Dexamethasone versus solvent in human MM1.S multiple myeloma cells

MM1.S myeloma cells were exposed to 1 µM dexamethasone or the ethanol solvent for 24 hours, and whole-cell proteins were compared. Dexamethasone activates the glucocorticoid receptor, a transcription factor that switches on anti-inflammatory and pro-apoptotic genes. Glucocorticoids are a mainstay of myeloma therapy because they kill the malignant plasma cells.

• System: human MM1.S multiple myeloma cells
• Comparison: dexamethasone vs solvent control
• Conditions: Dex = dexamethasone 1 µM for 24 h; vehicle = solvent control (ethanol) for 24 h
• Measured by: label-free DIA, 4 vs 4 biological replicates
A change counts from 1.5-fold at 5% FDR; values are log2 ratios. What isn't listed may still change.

Of 5397 proteins compared, 31 were higher and 66 lower in “Dex” than in “vehicle”.

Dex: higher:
Gene	Description	Log2 ratio	Consistent replicates
SMAP2	Stromal membrane-associated protein 2	+1.9	4/4
FKBP5	Peptidyl-prolyl cis-trans isomerase FKBP5	+1.9	4/4
IL6ST	Interleukin-6 receptor subunit beta	+1.7	4/4
CLIC5	Chloride intracellular channel protein 5	+1.5	4/4
FAR2	Fatty acyl-CoA reductase 2	+1.5	4/4
P4HA1	Prolyl 4-hydroxylase subunit alpha-1	+1.5	4/4
ISG20	Interferon-stimulated gene 20 kDa protein	+1.3	4/4
NUGGC	Nuclear GTPase SLIP-GC	+1.3	4/4
ZC3H12A	Endoribonuclease ZC3H12A	+1.2	4/4
TXNIP	Thioredoxin-interacting protein	+1.2	4/4
PFKFB2	6-phosphofructo-2-kinase/fructose-2,6-bisphosphatase 2	+1.2	4/4
SULT1A3/SULT1A4	Sulfotransferase 1A3	+1.0	4/4
NUDT16	U8 snoRNA-decapping enzyme	+1.0	4/4
N4BP2L1	NEDD4-binding protein 2-like 1	+1.0	4/4
H1-10	Histone H1.10	+1.0	4/4
ZFP36L2	mRNA decay activator protein ZFP36L2	+1.0	4/4
CDKN1B	Cyclin-dependent kinase inhibitor 1B	+1.0	4/4
SULT1A1	Sulfotransferase 1A1	+1.0	4/4
FAIM	Fas apoptotic inhibitory molecule 1	+0.9	4/4
CCDC71L	Coiled-coil domain-containing protein 71L	+0.9	4/4
RNASET2	Ribonuclease T2	+0.9	4/4
TARS3	Threonine--tRNA ligase 2, cytoplasmic	+0.9	4/4
INSR	Insulin receptor	+0.8	4/4
PDCD4	Programmed cell death protein 4	+0.8	4/4
STK38	Serine/threonine-protein kinase 38	+0.7	4/4
SMAD1	Mothers against decapentaplegic homolog 1	+0.7	4/4
AAMDC	Mth938 domain-containing protein	+0.7	4/4
COQ5	2-methoxy-6-polyprenyl-1,4-benzoquinol methylase, mitochondrial	+0.7	4/4
PTK2B	Protein-tyrosine kinase 2-beta	+0.7	4/4
KDF1	Keratinocyte differentiation factor 1	+0.7	4/4
HMGB3	High mobility group protein B3	+0.6	4/4

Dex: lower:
Gene	Protein name	Log2 ratio	Consistent replicates
ORC6	Origin recognition complex subunit 6	-1.5	4/4
RRM2	Ribonucleoside-diphosphate reductase subunit M2	-1.4	4/4
JCHAIN	Immunoglobulin J chain	-1.4	4/4
HMGCS1	Hydroxymethylglutaryl-CoA synthase, cytoplasmic	-1.4	4/4
UBE2T	Ubiquitin-conjugating enzyme E2 T	-1.2	4/4
HELLS	Lymphoid-specific helicase	-1.1	4/4
CHCHD2	Coiled-coil-helix-coiled-coil-helix domain-containing protein 2	-1.1	4/4
NR3C1	Glucocorticoid receptor	-1.1	4/4
TNFRSF17	Tumor necrosis factor receptor superfamily member 17	-1.1	4/4
SQSTM1	Sequestosome-1	-1.1	4/4
UBE2S	Ubiquitin-conjugating enzyme E2 S	-1.1	4/4
DTL	Denticleless protein homolog	-1.0	3/3
FNDC3B	Fibronectin type III domain-containing protein 3B	-1.0	4/4
BHLHA15	Class A basic helix-loop-helix protein 15	-1.0	4/4
ANKRD39	Ankyrin repeat domain-containing protein 39	-0.9	4/4
FIGNL1	Fidgetin-like protein 1	-0.9	4/4
PCLAF	PCNA-associated factor	-0.9	4/4
TYMS	Thymidylate synthase	-0.9	4/4
BUB1B	Mitotic checkpoint serine/threonine-protein kinase BUB1 beta	-0.9	4/4
SLBP	Histone RNA hairpin-binding protein	-0.9	4/4
LDLR	Low-density lipoprotein receptor	-0.9	4/4
SPTLC2	Serine palmitoyltransferase 2	-0.8	4/4
IRF4	Interferon regulatory factor 4	-0.8	4/4
SHCBP1	SHC SH2 domain-binding protein 1	-0.8	4/4
GRPEL2	GrpE protein homolog 2, mitochondrial	-0.8	4/4
ECD	Protein ecdysoneless homolog	-0.8	4/4
INAVA	Innate immunity activator protein	-0.8	4/4
KNSTRN	Small kinetochore-associated protein	-0.8	4/4
SPAG5	Sperm-associated antigen 5	-0.8	4/4
TRAF3IP2	E3 ubiquitin ligase TRAF3IP2	-0.8	4/4
CCL3	C-C motif chemokine 3	-0.8	4/4
MCC	Colorectal mutant cancer protein	-0.8	4/4
ATAD2	ATPase family AAA domain-containing protein 2	-0.8	4/4
FAM111B	Serine protease FAM111B	-0.8	4/4
SLAMF7	SLAM family member 7	-0.8	4/4
FAR1	Fatty acyl-CoA reductase 1	-0.8	4/4
CLU	Clusterin	-0.8	4/4
UBAC2	Ubiquitin-associated domain-containing protein 2	-0.8	4/4
MASTL	Serine/threonine-protein kinase greatwall	-0.7	4/4
BUB1	Mitotic checkpoint serine/threonine-protein kinase BUB1	-0.7	4/4
TACC3	Transforming acidic coiled-coil-containing protein 3	-0.7	4/4
RAD51AP1	RAD51-associated protein 1	-0.7	4/4
ZWINT	Outer kinetochore KNL1 complex subunit ZWINT	-0.7	4/4
CHEK1	Serine/threonine-protein kinase Chk1	-0.7	4/4
STARD7	StAR-related lipid transfer protein 7, mitochondrial	-0.7	4/4
PRMT7	Protein arginine N-methyltransferase 7	-0.7	4/4
CKAP2	Cytoskeleton-associated protein 2	-0.7	4/4
CKAP2L	Cytoskeleton-associated protein 2-like	-0.7	4/4
KIF11	Kinesin-like protein KIF11	-0.7	4/4
USP3	Ubiquitin carboxyl-terminal hydrolase 3	-0.7	4/4
UHRF1	E3 ubiquitin-protein ligase UHRF1	-0.7	4/4
LARP4	La-related protein 4	-0.7	4/4
HK2	Hexokinase-2	-0.7	4/4
C12orf57	Protein C10	-0.7	4/4
TFRC	Transferrin receptor protein 1	-0.7	4/4
CEP85	Centrosomal protein of 85 kDa	-0.7	4/4
TRAT1	T-cell receptor-associated transmembrane adapter 1	-0.7	4/4
ARHGAP6	Rho GTPase-activating protein 6	-0.6	4/4
RRM1	Ribonucleoside-diphosphate reductase large subunit	-0.6	4/4
HMMR	Hyaluronan mediated motility receptor	-0.6	4/4
APP	Amyloid-beta precursor protein	-0.6	4/4
ITM2C	Integral membrane protein 2C	-0.6	4/4
PRC1	Protein regulator of cytokinesis 1	-0.6	4/4
TXNDC11	Thioredoxin domain-containing protein 11	-0.6	4/4
EDEM3	ER degradation-enhancing alpha-mannosidase-like protein 3	-0.6	4/4
MEA1	Male-enhanced antigen 1	-0.6	4/4

Well-known glucocorticoid-induced proteins rise, including FKBP5, TXNIP, ZC3H12A and the cell-cycle inhibitor CDKN1B. The glucocorticoid receptor itself (NR3C1) falls, consistent with ligand-driven downregulation of the receptor. Falling proteins include plasma-cell factors (IRF4, TNFRSF17, JCHAIN), DNA-replication and mitotic proteins (RRM2, TYMS, BUB1B, PCLAF) and sterol-supply proteins (HMGCS1, LDLR).